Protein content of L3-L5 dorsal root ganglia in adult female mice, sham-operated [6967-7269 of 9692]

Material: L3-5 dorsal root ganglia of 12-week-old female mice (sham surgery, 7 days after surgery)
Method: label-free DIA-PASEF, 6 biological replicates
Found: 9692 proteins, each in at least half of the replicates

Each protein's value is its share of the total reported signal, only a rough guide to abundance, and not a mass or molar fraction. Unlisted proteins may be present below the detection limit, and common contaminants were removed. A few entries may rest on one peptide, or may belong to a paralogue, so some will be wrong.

6967. Chn2 Beta-chimaerin [Q80XD1]: 13 ppm
6968. Lrrc4c Leucine-rich repeat-containing protein 4C [Q8C031]: 12 ppm
6969. Abcg4 ATP-binding cassette subfamily G member 4 [Q91WA9]: 12 ppm
6970. Ovos: 12 ppm, seen in 4 of 6
6971. Igf2bp2 Insulin-like growth factor 2 mRNA-binding protein 2 [Q5SF07]: 12 ppm
6972. Ppp1r1b Protein phosphatase 1 regulatory subunit 1B [Q60829]: 12 ppm
6973. Myl10/Myl2 Myosin regulatory light chain 10 [Q62082]: 12 ppm, seen in 3 of 6
6974. Dnal1 Dynein axonemal light chain 1 [Q05A62]: 12 ppm
6975. Rasl10b Ras-like protein family member 10B [Q5SSG5]: 12 ppm, seen in 5 of 6
6976. Ric8b Chaperone Ric-8B [Q80XE1]: 12 ppm
6977. Mppe1 Metallophosphoesterase 1 [Q80XL7]: 12 ppm
6978. Ibtk Inhibitor of Bruton tyrosine kinase [Q6ZPR6]: 12 ppm
6979. Chd6 Chromodomain-helicase-DNA-binding protein 6 [A3KFM7]: 12 ppm
6980. Tsen34 tRNA-splicing endonuclease subunit Sen34 [Q8BMZ5]: 12 ppm
6981. Mb21d2 Nucleotidyltransferase MB21D2 [Q8C525]: 12 ppm
6982. Rpl7l1 Large ribosomal subunit protein uL30-like 1 [Q9D8M4]: 12 ppm
6983. Tefm Transcription elongation factor, mitochondrial [Q5SSK3]: 12 ppm
6984. Znf346 Zinc finger protein 346 [Q9R0B7]: 12 ppm
6985. Trpm8 Transient receptor potential cation channel subfamily M member 8 [Q8R4D5]: 12 ppm
6986. Pusl1 tRNA pseudouridine synthase-like 1 [A2ADA5]: 12 ppm
6987. Fbxw11 F-box/WD repeat-containing protein 11 [Q5SRY7]: 12 ppm
6988. Rps6kc1 Ribosomal protein S6 kinase delta-1 [Q8BLK9]: 12 ppm
6989. Sfxn2 Sideroflexin-2 [Q925N2]: 12 ppm
6990. Egflam Pikachurin [Q4VBE4]: 12 ppm
6991. Appbp2 Amyloid protein-binding protein 2 [Q9DAX9]: 12 ppm
6992. Ephb2 Ephrin type-B receptor 2 [P54763]: 12 ppm
6993. Drosha Ribonuclease 3 [Q5HZJ0]: 12 ppm
6994. Zcchc8 Zinc finger CCHC domain-containing protein 8 [Q9CYA6]: 12 ppm
6995. Zc3h13 Zinc finger CCCH domain-containing protein 13 [E9Q784]: 12 ppm
6996. Plpp2 Phospholipid phosphatase 2 [Q9DAX2]: 12 ppm
6997. Plekhb2 Pleckstrin homology domain-containing family B member 2 [Q9QZC7]: 12 ppm
6998. Aatf Protein AATF [Q9JKX4]: 12 ppm
6999. Pwp2 Periodic tryptophan protein 2 homolog [Q8BU03]: 12 ppm
7000. Mustn1 Musculoskeletal embryonic nuclear protein 1 [Q99JI1]: 12 ppm, seen in 5 of 6
7001. Gnptg N-acetylglucosamine-1-phosphotransferase subunit gamma [Q6S5C2]: 12 ppm
7002. Lats1 Serine/threonine-protein kinase LATS1 [Q8BYR2]: 12 ppm, seen in 5 of 6
7003. Cep250 Centrosome-associated protein CEP250 [Q60952]: 12 ppm
7004. Lyz1 Lysozyme C-1 [P17897]: 12 ppm
7005. Tcp11l2 T-complex protein 11-like protein 2 [Q8K1H7]: 12 ppm
7006. Trpc3 Short transient receptor potential channel 3 [Q9QZC1]: 12 ppm
7007. Ext2 Exostosin-2 [P70428]: 12 ppm
7008. Nanp N-acylneuraminate-9-phosphatase [Q9CPT3]: 12 ppm
7009. Dcx Neuronal migration protein doublecortin [O88809]: 12 ppm
7010. Cdc42ep2 Cdc42 effector protein 2 [Q8JZX9]: 12 ppm
7011. Mea1 Male-enhanced antigen 1 [Q64327]: 12 ppm
7012. Synpo2 Synaptopodin-2 [Q91YE8]: 12 ppm
7013. Pde7b 3',5'-cyclic-AMP phosphodiesterase 7B [Q9QXQ1]: 12 ppm, seen in 4 of 6
7014. Wdr46 WD repeat-containing protein 46 [Q9Z0H1]: 12 ppm
7015. B3gnt8 UDP-GlcNAc:betaGal beta-1,3-N-acetylglucosaminyltransferase 8 [Q8R3I9]: 12 ppm
7016. Scn4b Sodium channel regulatory subunit beta-4 [Q7M729]: 12 ppm
7017. Neo1 Neogenin [P97798]: 12 ppm
7018. Megf9 Multiple epidermal growth factor-like domains protein 9 [Q8BH27]: 12 ppm
7019. Haus4 HAUS augmin-like complex subunit 4 [Q8BFT2]: 12 ppm
7020. Rcbtb1 RCC1 and BTB domain-containing protein 1 [Q6NXM2]: 12 ppm
7021. Atr Serine/threonine-protein kinase ATR [Q9JKK8]: 12 ppm
7022. Nod1 Nucleotide-binding oligomerization domain-containing protein 1 [Q8BHB0]: 12 ppm
7023. Dph1 2-(3-amino-3-carboxypropyl)histidine synthase subunit 1 [Q5NCQ5]: 12 ppm
7024. Tssc4 U5 small nuclear ribonucleoprotein TSSC4 [Q9JHE7]: 12 ppm
7025. Snip1 Smad nuclear-interacting protein 1 [Q8BIZ6]: 12 ppm
7026. Utp11 Probable U3 small nucleolar RNA-associated protein 11 [Q9CZJ1]: 12 ppm
7027. Dgkq Diacylglycerol kinase theta [Q6P5E8]: 12 ppm
7028. Ryr3 Ryanodine receptor 3 [A2AGL3]: 12 ppm
7029. Nedd1 Protein NEDD1 [P33215]: 12 ppm
7030. Ppp1r3f Protein phosphatase 1 regulatory subunit 3F [Q9JIG4]: 12 ppm
7031. Rnaset2a/Rnaset2b Ribonuclease T2-A [C0HKG5]: 12 ppm
7032. Mbl2 Mannose-binding protein C [P41317]: 12 ppm
7033. Trafd1 TRAF-type zinc finger domain-containing protein 1 [Q3UDK1]: 12 ppm
7034. Nmnat1 Nicotinamide/nicotinic acid mononucleotide adenylyltransferase 1 [Q9EPA7]: 12 ppm
7035. Ppef2 Serine/threonine-protein phosphatase with EF-hands 2 [O35385]: 12 ppm, seen in 5 of 6
7036. Mcmbp Mini-chromosome maintenance complex-binding protein [Q8R3C0]: 12 ppm
7037. Ttc33 Tetratricopeptide repeat protein 33 [Q9D6K7]: 12 ppm
7038. Gpn2 GPN-loop GTPase 2 [Q8VEJ1]: 12 ppm, seen in 3 of 6
7039. Cdk19/Cdk8 Cyclin-dependent kinase 19 [Q8BWD8]: 12 ppm
7040. Lrrc41 Leucine-rich repeat-containing protein 41 [Q8K1C9]: 12 ppm
7041. Ube2s Ubiquitin-conjugating enzyme E2 S [Q921J4]: 12 ppm
7042. Iqsec3 IQ motif and SEC7 domain-containing protein 3 [Q3TES0]: 12 ppm
7043. Setd1a Histone-lysine N-methyltransferase SETD1A [E9PYH6]: 12 ppm
7044. Lrig2 Leucine-rich repeats and immunoglobulin-like domains protein 2 [Q52KR2]: 12 ppm
7045. Slc25a23 Mitochondrial adenyl nucleotide antiporter SLC25A23 [Q6GQS1]: 12 ppm
7046. Rft1 Man(5)GlcNAc(2)-PP-dolichol translocation protein RFT1 [Q8C3B8]: 12 ppm
7047. Rsrc2 Arginine/serine-rich coiled-coil protein 2 [A2RTL5]: 12 ppm
7048. Grik1 Glutamate receptor ionotropic, kainate 1 [Q60934]: 12 ppm
7049. GaskbB: 12 ppm
7050. Hycc2 Hyccin 2 [Q8C729]: 12 ppm
7051. Tvp23b Golgi apparatus membrane protein TVP23 homolog B [Q9D8T4]: 12 ppm, seen in 5 of 6
7052. Bmerb1 bMERB domain-containing protein 1 [Q8R1Y2]: 12 ppm
7053. Znf148 Zinc finger protein 148 [Q61624]: 12 ppm
7054. Mfsd8 Major facilitator superfamily domain-containing protein 8 [Q8BH31]: 12 ppm
7055. Scap Sterol regulatory element-binding protein cleavage-activating protein [Q6GQT6]: 12 ppm
7056. Ddx28 Probable ATP-dependent RNA helicase DDX28 [Q9CWT6]: 12 ppm
7057. Prorp Mitochondrial ribonuclease P catalytic subunit [Q8JZY4]: 12 ppm
7058. Fra10ac1 Protein FRA10AC1 homolog [Q8BP78]: 12 ppm
7059. Avl9 Late secretory pathway protein AVL9 homolog [Q80U56]: 12 ppm
7060. Mamdc2 MAM domain-containing protein 2 [Q8CG85]: 12 ppm
7061. Slc25a36 Solute carrier family 25 member 36 [Q922G0]: 12 ppm
7062. Tbc1d20 TBC1 domain family member 20 [Q9D9I4]: 12 ppm
7063. Rbm34 RNA-binding protein 34 [Q8C5L7]: 12 ppm
7064. Kif1c Kinesin-like protein KIF1C [O35071]: 12 ppm
7065. Pstpip2 Proline-serine-threonine phosphatase-interacting protein 2 [Q99M15]: 12 ppm
7066. Larp6 La-related protein 6 [Q8BN59]: 12 ppm
7067. Itm2a Integral membrane protein 2A [Q61500]: 12 ppm
7068. Chd8 Chromodomain-helicase-DNA-binding protein 8 [Q09XV5]: 12 ppm
7069. Myo1g Unconventional myosin-Ig [Q5SUA5]: 12 ppm
7070. Adgrg6 Adhesion G-protein coupled receptor G6 [Q6F3F9]: 12 ppm
7071. Tpbgl Trophoblast glycoprotein-like [Q8C013]: 12 ppm
7072. Slc43a1 Large neutral amino acids transporter small subunit 3 [Q8BSM7]: 12 ppm
7073. Antxr1 Anthrax toxin receptor 1 [Q9CZ52]: 12 ppm
7074. Nsmaf Protein FAN [O35242]: 12 ppm
7075. Slc30a5 Proton-coupled zinc antiporter SLC30A5 [Q8R4H9]: 12 ppm
7076. Tspan6 Tetraspanin-6 [O70401]: 12 ppm
7077. Map4k3 Mitogen-activated protein kinase kinase kinase kinase 3 [Q99JP0]: 12 ppm
7078. Rnd3 Rho-related GTP-binding protein RhoE [P61588]: 12 ppm
7079. Med22 Mediator of RNA polymerase II transcription subunit 22 [Q62276]: 12 ppm
7080. Med16 Mediator of RNA polymerase II transcription subunit 16 [Q6PGF3]: 12 ppm
7081. Ttc26: 12 ppm
7082. Grid2ip Delphilin [Q0QWG9]: 12 ppm
7083. Fam89b Leucine repeat adapter protein 25 [Q9QUI1]: 12 ppm
7084. Irak4 Interleukin-1 receptor-associated kinase 4 [Q8R4K2]: 12 ppm
7085. Mmp2 72 kDa type IV collagenase [P33434]: 12 ppm
7086. Gpn3 GPN-loop GTPase 3 [Q9D3W4]: 12 ppm
7087. Adgrl1 Adhesion G protein-coupled receptor L1 [Q80TR1]: 12 ppm
7088. Tnfrsf21 Tumor necrosis factor receptor superfamily member 21 [Q9EPU5]: 12 ppm
7089. Btbd8 BTB/POZ domain-containing protein 8 [D3YUB6]: 12 ppm
7090. Metap1d Methionine aminopeptidase 1D, mitochondrial [Q9CPW9]: 12 ppm
7091. Scara5 Scavenger receptor class A member 5 [Q8K299]: 12 ppm
7092. Chd1 Chromodomain-helicase-DNA-binding protein 1 [P40201]: 12 ppm
7093. Nagpa N-acetylglucosamine-1-phosphodiester alpha-N-acetylglucosaminidase [Q8BJ48]: 12 ppm
7094. Cyp4v2 Cytochrome P450 4V2 [Q9DBW0]: 12 ppm
7095. Atxn1 Ataxin-1 [P54254]: 12 ppm
7096. Pex10 Peroxisome biogenesis factor 10 [B1AUE5]: 12 ppm
7097. Vash1 Tubulinyl-Tyr carboxypeptidase 1 [Q8C1W1]: 12 ppm
7098. Hsf1 Heat shock factor protein 1 [P38532]: 12 ppm
7099. Tm2d2 TM2 domain-containing protein 2 [Q8R0I4]: 12 ppm
7100. Dpy19l4 Probable C-mannosyltransferase DPY19L4 [A2AJQ3]: 12 ppm
7101. Tbxas1 Thromboxane-A synthase [P36423]: 12 ppm
7102. Fuom Fucose mutarotase [Q8R2K1]: 12 ppm
7103. Pcdhga4 Protocadherin gamma-A4 [Q91XY4]: 12 ppm
7104. Arhgef28 Rho guanine nucleotide exchange factor 28 [P97433]: 12 ppm
7105. Zrsr1: 12 ppm
7106. Prex2 Phosphatidylinositol 3,4,5-trisphosphate-dependent Rac exchanger 2 protein [Q3LAC4]: 12 ppm
7107. Syt10/Syt3/Syt6 Synaptotagmin-10 [Q9R0N4]: 12 ppm
7108. Smyd3 Histone-lysine N-methyltransferase SMYD3 [Q9CWR2]: 12 ppm
7109. Dennd5a DENN domain-containing protein 5A [Q6PAL8]: 12 ppm
7110. Lgi4 Leucine-rich repeat LGI family member 4 [Q8K1S1]: 12 ppm
7111. Pafah2 Platelet-activating factor acetylhydrolase 2, cytoplasmic [Q8VDG7]: 12 ppm
7112. Helz Probable helicase with zinc finger domain [Q6DFV5]: 12 ppm
7113. Atn1 Atrophin-1 [O35126]: 12 ppm
7114. Rnf11 RING finger protein 11 [Q9QYK7]: 12 ppm
7115. Agpat2 1-acyl-sn-glycerol-3-phosphate acyltransferase beta [Q8K3K7]: 12 ppm
7116. Entpd4 Ectonucleoside triphosphate diphosphohydrolase 4 [Q9DBT4]: 12 ppm
7117. Map9 Microtubule-associated protein 9 [Q3TRR0]: 12 ppm
7118. Abhd17b Alpha/beta hydrolase domain-containing protein 17B [Q7M759]: 12 ppm
7119. Myl4 Myosin light chain 4 [P09541]: 12 ppm
7120. Cwc25 Pre-mRNA-splicing factor CWC25 homolog [Q9DBF7]: 12 ppm
7121. Tyw5 tRNA wybutosine-synthesizing protein 5 [A2RSX7]: 12 ppm
7122. Mocs1 Molybdenum cofactor biosynthesis protein 1 [Q5RKZ7]: 12 ppm
7123. Bclaf3 BCLAF1 and THRAP3 family member 3 [A2AG58]: 12 ppm, seen in 5 of 6
7124. Dagla Diacylglycerol lipase-alpha [Q6WQJ1]: 12 ppm
7125. Cd93 Complement component C1q receptor [O89103]: 12 ppm
7126. Tmem163 Transmembrane protein 163 [Q8C996]: 12 ppm
7127. St3gal4 CMP-N-acetylneuraminate-beta-galactosamide-alpha-2,3-sialyltransferase 4 [Q91Y74]: 12 ppm
7128. Mettl21A Protein N-lysine methyltransferase METTL21A [Q9CQL0]: 12 ppm
7129. Fap Prolyl endopeptidase FAP [P97321]: 12 ppm
7130. Plekhf2 Pleckstrin homology domain-containing family F member 2 [Q91WB4]: 12 ppm
7131. Cyp27a1 Sterol 26-hydroxylase, mitochondrial [Q9DBG1]: 12 ppm
7132. Chek1 Serine/threonine-protein kinase Chk1 [O35280]: 12 ppm, seen in 3 of 6
7133. Ube2w Ubiquitin-conjugating enzyme E2 W [Q8VDW4]: 12 ppm
7134. Tada1 Transcriptional adapter 1 [Q99LM9]: 12 ppm
7135. Jpt2 Jupiter microtubule associated homolog 2 [Q6PGH2]: 12 ppm
7136. Nudt18 8-oxo-dGDP phosphatase NUDT18 [Q3U2V3]: 12 ppm
7137. Nrde2 Nuclear exosome regulator NRDE2 [Q80XC6]: 12 ppm
7138. Dcun1d3 DCN1-like protein 3 [Q8K0V2]: 12 ppm
7139. Erc2 ERC protein 2 [Q6PH08]: 12 ppm
7140. Thbs3/Thbs4 Thrombospondin-3 [Q05895]: 12 ppm
7141. Hook1 Protein Hook homolog 1 [Q8BIL5]: 12 ppm
7142. Prkcz Protein kinase C zeta type [Q02956]: 12 ppm
7143. Rgl2 Ral guanine nucleotide dissociation stimulator-like 2 [Q61193]: 12 ppm
7144. Pde4a/Pde4d 3',5'-cyclic-AMP phosphodiesterase 4A [O89084]: 12 ppm
7145. Riox1 Ribosomal oxygenase 1 [Q9JJF3]: 12 ppm
7146. Med23 Mediator of RNA polymerase II transcription subunit 23 [Q80YQ2]: 12 ppm
7147. Rel Proto-oncogene c-Rel [P15307]: 12 ppm
7148. Tent4b Terminal nucleotidyltransferase 4B [Q68ED3]: 12 ppm
7149. Cd48 CD48 antigen [P18181]: 12 ppm
7150. Ccnt1 Cyclin-T1 [Q9QWV9]: 12 ppm
7151. Sema6d Semaphorin-6D [Q76KF0]: 12 ppm
7152. Ppp2r2c Serine/threonine-protein phosphatase 2A 55 kDa regulatory subunit B gamma isoform [Q8BG02]: 12 ppm
7153. Dolk Dolichol kinase [Q8R2Y3]: 12 ppm
7154. Gpc3 Glypican-3 [Q8CFZ4]: 12 ppm
7155. Gtpbp2 GTP-binding protein 2 [Q3UJK4]: 12 ppm
7156. Slitrk2 SLIT and NTRK-like protein 2 [Q810C0]: 12 ppm
7157. Mapkapk5 MAP kinase-activated protein kinase 5 [O54992]: 12 ppm
7158. Grcc10 Protein C10 [O35127]: 12 ppm
7159. Calhm2 Calcium homeostasis modulator protein 2 [Q8VEC4]: 12 ppm
7160. Eya3 Protein phosphatase EYA3 [P97480]: 12 ppm
7161. Stard7 StAR-related lipid transfer protein 7, mitochondrial [Q8R1R3]: 12 ppm
7162. Pole3 DNA polymerase epsilon subunit 3 [Q9JKP7]: 12 ppm
7163. Polrmt DNA-directed RNA polymerase, mitochondrial [Q8BKF1]: 12 ppm
7164. St3gal6 Type 2 lactosamine alpha-2,3-sialyltransferase [Q8VIB3]: 12 ppm
7165. Fbxo21 F-box only protein 21 [Q8VDH1]: 12 ppm
7166. Pigo GPI ethanolamine phosphate transferase 3, catalytic subunit [Q9JJI6]: 12 ppm
7167. Oard1 ADP-ribose glycohydrolase OARD1 [Q8R5F3]: 12 ppm
7168. Pyhin1 Pyrin and HIN domain-containing protein 1 [Q8BV49]: 12 ppm
7169. Morc2a ATPase MORC2A [Q69ZX6]: 12 ppm
7170. Esf1 ESF1 homolog [Q3V1V3]: 12 ppm
7171. Eps8l2 Epidermal growth factor receptor kinase substrate 8-like protein 2 [Q99K30]: 11 ppm
7172. Nudt15 Nucleotide triphosphate diphosphatase NUDT15 [Q8BG93]: 11 ppm
7173. Tbc1d31 TBC1 domain family member 31 [Q6NXY1]: 11 ppm, seen in 5 of 6
7174. Sh3d19 SH3 domain-containing protein 19 [Q91X43]: 11 ppm
7175. Rbm46 Probable RNA-binding protein 46 [P86049]: 11 ppm, seen in 3 of 6
7176. Polr3c DNA-directed RNA polymerase III subunit RPC3 [Q9D483]: 11 ppm
7177. Crcp DNA-directed RNA polymerase III subunit RPC9 [O35427]: 11 ppm
7178. Fam222b Protein FAM222B [Q6P539]: 11 ppm
7179. Traf2 TNF receptor-associated factor 2 [P39429]: 11 ppm
7180. Nectin1 Nectin-1 [Q9JKF6]: 11 ppm
7181. Mal2 Protein MAL2 [Q8BI08]: 11 ppm
7182. Tox4 TOX high mobility group box family member 4 [Q8BU11]: 11 ppm
7183. Irf9 Interferon regulatory factor 9 [Q61179]: 11 ppm
7184. Htr3a 5-hydroxytryptamine receptor 3A [P23979]: 11 ppm
7185. Rrp8 Ribosomal RNA-processing protein 8 [Q9DB85]: 11 ppm
7186. Mbd1 Methyl-CpG-binding domain protein 1 [Q9Z2E2]: 11 ppm
7187. Ddx41 Probable ATP-dependent RNA helicase DDX41 [Q91VN6]: 11 ppm
7188. Mctp1 Multiple C2 and transmembrane domain-containing protein 1 [E9PV86]: 11 ppm
7189. Igsf11 Immunoglobulin superfamily member 11 [P0C673]: 11 ppm
7190. A4galt Lactosylceramide 4-alpha-galactosyltransferase [Q67BJ4]: 11 ppm
7191. Fam32a Protein FAM32A [Q9CR80]: 11 ppm
7192. Med17 Mediator of RNA polymerase II transcription subunit 17 [Q8VCD5]: 11 ppm
7193. Cic Protein capicua homolog [Q924A2]: 11 ppm
7194. Tmem120b Transmembrane protein 120B [Q3TA38]: 11 ppm
7195. Arhgap36 Rho GTPase-activating protein 36 [B1AUC7]: 11 ppm
7196. Tenm2 Teneurin-2 [Q9WTS5]: 11 ppm
7197. Alkbh5 RNA demethylase ALKBH5 [Q3TSG4]: 11 ppm
7198. Nfkbib NF-kappa-B inhibitor beta [Q60778]: 11 ppm
7199. Slc7a6os Probable RNA polymerase II nuclear localization protein SLC7A6OS [Q7TPE5]: 11 ppm
7200. Apbb1ip Amyloid beta A4 precursor protein-binding family B member 1-interacting protein [Q8R5A3]: 11 ppm
7201. Mblac1 Metallo-beta-lactamase domain-containing protein 1 [Q8BWY4]: 11 ppm
7202. Mapk12 Mitogen-activated protein kinase 12 [O08911]: 11 ppm
7203. Dlgap1 Disks large-associated protein 1 [Q9D415]: 11 ppm
7204. Cntln Centlein [A2AM05]: 11 ppm
7205. Cacul1 CDK2-associated and cullin domain-containing protein 1 [Q8R0X2]: 11 ppm
7206. Gabbr2 Gamma-aminobutyric acid type B receptor subunit 2 [Q80T41]: 11 ppm
7207. Astn1 Astrotactin-1 [Q61137]: 11 ppm
7208. Ints10 Integrator complex subunit 10 [Q8K2A7]: 11 ppm
7209. Alg3 Dol-P-Man:Man(5)GlcNAc(2)-PP-Dol alpha-1,3-mannosyltransferase [Q8K2A8]: 11 ppm
7210. Fam117b Protein FAM117B [Q3U3E2]: 11 ppm
7211. Tti1 TELO2-interacting protein 1 homolog [Q91V83]: 11 ppm
7212. Ube2d2b Ubiquitin-conjugating enzyme E2 D2B [Q6ZWY6]: 11 ppm, seen in 5 of 6
7213. Phykpl 5-phosphohydroxy-L-lysine phospho-lyase [Q8R1K4]: 11 ppm
7214. Loxl1 Lysyl oxidase homolog 1 [P97873]: 11 ppm
7215. Tmem59 Transmembrane protein 59 [Q9QY73]: 11 ppm
7216. Fbxo4 F-box only protein 4 [Q8CHQ0]: 11 ppm
7217. Gpank1 G patch domain and ankyrin repeat-containing protein 1 [Q61858]: 11 ppm, seen in 4 of 6
7218. Ints14 Integrator complex subunit 14 [Q8R3P6]: 11 ppm
7219. Ppp2r2b Serine/threonine-protein phosphatase 2A 55 kDa regulatory subunit B beta isoform [Q6ZWR4]: 11 ppm
7220. Runx1 Runt-related transcription factor 1 [Q03347]: 11 ppm
7221. P4ha2 Prolyl 4-hydroxylase subunit alpha-2 [Q60716]: 11 ppm
7222. Dcp2 m7GpppN-mRNA hydrolase [Q9CYC6]: 11 ppm
7223. Angel2 Protein angel homolog 2 [Q8K1C0]: 11 ppm
7224. Tspan13 Tetraspanin-13 [Q9D8C2]: 11 ppm
7225. Chd2 Chromodomain-helicase-DNA-binding protein 2 [E9PZM4]: 11 ppm
7226. Mup2 Major urinary protein 2 [P11589]: 11 ppm
7227. Nek3 Serine/threonine-protein kinase Nek3 [Q9R0A5]: 11 ppm
7228. Ppan Suppressor of SWI4 1 homolog [Q91YU8]: 11 ppm
7229. Ttc9b Tetratricopeptide repeat protein 9B [Q9D6E4]: 11 ppm
7230. Arl6ip6 ADP-ribosylation factor-like protein 6-interacting protein 6 [Q8BH07]: 11 ppm
7231. Mgat1 Alpha-1,3-mannosyl-glycoprotein 2-beta-N-acetylglucosaminyltransferase [P27808]: 11 ppm
7232. Smyd1 Histone-lysine N-methyltransferase Smyd1 [P97443]: 11 ppm, seen in 5 of 6
7233. Thbs2 Thrombospondin-2 [Q03350]: 11 ppm
7234. Pex12 Peroxisome assembly protein 12 [Q8VC48]: 11 ppm
7235. Uqcc5 Ubiquinol-cytochrome c reductase complex assembly factor 5 [Q8C1Q6]: 11 ppm
7236. Hps5 BLOC-2 complex member HPS5 [P59438]: 11 ppm
7237. Ubap1 Ubiquitin-associated protein 1 [Q8BH48]: 11 ppm
7238. Rcan3 Calcipressin-3 [Q9JKK0]: 11 ppm
7239. Med4 Mediator of RNA polymerase II transcription subunit 4 [Q9CQA5]: 11 ppm
7240. Nptxr Neuronal pentraxin receptor [Q99J85]: 11 ppm
7241. Mnat1 CDK-activating kinase assembly factor MAT1 [P51949]: 11 ppm
7242. Cptp Ceramide-1-phosphate transfer protein [Q8BS40]: 11 ppm
7243. Mapk13 Mitogen-activated protein kinase 13 [Q9Z1B7]: 11 ppm, seen in 5 of 6
7244. Itpkc Inositol-trisphosphate 3-kinase C [Q7TS72]: 11 ppm
7245. Plek Pleckstrin [Q9JHK5]: 11 ppm
7246. Alg8 Dolichyl pyrophosphate Glc1Man9GlcNAc2 alpha-1,3-glucosyltransferase [Q6P8H8]: 11 ppm
7247. Ssh2 Protein phosphatase Slingshot homolog 2 [Q5SW75]: 11 ppm
7248. Rtn4rl2 Reticulon-4 receptor-like 2 [Q7M6Z0]: 11 ppm
7249. Akr1c13 Aldo-keto reductase family 1 member C13 [Q8VC28]: 11 ppm
7250. Comp Cartilage oligomeric matrix protein [Q9R0G6]: 11 ppm
7251. Rnpepl1 Aminopeptidase RNPEPL1 [G5E872]: 11 ppm, seen in 3 of 6
7252. Urb1 Nucleolar pre-ribosomal-associated protein 1 [Q571H0]: 11 ppm
7253. Pla2g6 85/88 kDa calcium-independent phospholipase A2 [P97819]: 11 ppm
7254. Ptprn Receptor-type tyrosine-protein phosphatase-like N [Q60673]: 11 ppm
7255. Cnnm1/Cnnm2 Metal transporter CNNM1 [Q0GA42]: 11 ppm
7256. Grm7 Metabotropic glutamate receptor 7 [Q68ED2]: 11 ppm
7257. Sv2a Synaptic vesicle glycoprotein 2A [Q9JIS5]: 11 ppm
7258. Celf3/Celf6 CUGBP Elav-like family member 3 [Q8CIN6]: 11 ppm
7259. Clec1a C-type lectin domain family 1 member A [Q8BWY2]: 11 ppm
7260. Plekhm3 Pleckstrin homology domain-containing family M member 3 [Q8BM47]: 11 ppm
7261. Wipf1 WAS/WASL-interacting protein family member 1 [Q8K1I7]: 11 ppm
7262. Ciao2a Cytosolic iron-sulfur assembly component 2A [Q9DCL2]: 11 ppm
7263. Usp11 Ubiquitin carboxyl-terminal hydrolase 11 [Q99K46]: 11 ppm
7264. Gmfg Glia maturation factor gamma [Q9ERL7]: 11 ppm
7265. Acp5 Tartrate-resistant acid phosphatase type 5 [Q05117]: 11 ppm, seen in 5 of 6
7266. Dusp14 Dual specificity protein phosphatase 14 [Q9JLY7]: 11 ppm
7267. Krit1 Krev interaction trapped protein 1 [Q6S5J6]: 11 ppm
7268. Rcbtb2 RCC1 and BTB domain-containing protein 2 [Q99LJ7]: 11 ppm
7269. Gnptab N-acetylglucosamine-1-phosphotransferase subunits alpha/beta [Q69ZN6]: 11 ppm